# AE7 – Protein AE7 in Arabidopsis thaliana

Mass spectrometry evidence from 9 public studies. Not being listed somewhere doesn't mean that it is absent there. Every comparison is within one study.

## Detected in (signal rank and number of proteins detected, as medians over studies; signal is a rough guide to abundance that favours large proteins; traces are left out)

- mature pollen | no. 890 of 3700 (1 study)
- cultured cells | no. 880 of 2800 (1 study)
- whole plant | no. 2400 of 7700 (2 studies, 1500 to 3300)
- dry seed | no. 1900 of 2800 (1 study)
- seedling | no. 2900 of 5400 (2 studies, 2500 to 3300)
- cell suspension culture | no. 3000 of 4800 (1 study)

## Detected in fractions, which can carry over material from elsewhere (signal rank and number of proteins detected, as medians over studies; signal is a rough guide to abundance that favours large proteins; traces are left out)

- cell suspension culture, soluble fraction | no. 1300 of 6000 (1 study)

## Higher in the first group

- Arabidopsis thaliana plants | nitrogen starvation vs control with nitrogen, in atg7 knockout | 2.1x (n=4)
- Arabidopsis thaliana plants | nitrogen starvation vs control with nitrogen, in atg8 nine-gene mutant | 2x (n=4)